# Escherichia coli viaA (Regulatory protein ViaA) [P0ADN0]

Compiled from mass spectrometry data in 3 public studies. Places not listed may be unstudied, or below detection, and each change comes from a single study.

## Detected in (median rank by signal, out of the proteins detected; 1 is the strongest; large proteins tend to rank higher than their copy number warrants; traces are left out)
• cultured cells  rank 1400 of 2500 (1 study)

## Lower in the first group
• aerobic vs anaerobic growth, wild type [uropathogenic Escherichia coli CFT073 cells grown in MOPS glucose minimal medium]: 1.6-fold (n=3)
• hfq deletion vs wild type [Escherichia coli K-12 MG1655 cells grown in Gutnick minimal medium and nitrogen-starved for 24 h]: 2.4-fold (n=3)